Viral inhibitor of caspase-8-induced apoptosis (UL36) in Human cytomegalovirus

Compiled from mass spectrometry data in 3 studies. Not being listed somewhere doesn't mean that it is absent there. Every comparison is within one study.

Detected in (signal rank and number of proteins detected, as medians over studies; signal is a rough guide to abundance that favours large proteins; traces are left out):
  fibroblasts (Homo sapiens with Human betaherpesvirus 5) | #160 of 6900 (1 study)
  HFFF2 cells (Homo sapiens with Human betaherpesvirus 5) | #320 of 6800 (1 study)
  HFFF-TERT fibroblasts (Homo sapiens with Human betaherpesvirus 5) | #450 of 7800 (1 study)

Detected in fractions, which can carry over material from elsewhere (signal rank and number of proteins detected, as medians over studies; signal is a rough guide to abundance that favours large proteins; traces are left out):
  virions (Human betaherpesvirus 5 with Homo sapiens) | #520 of 1800 (1 study)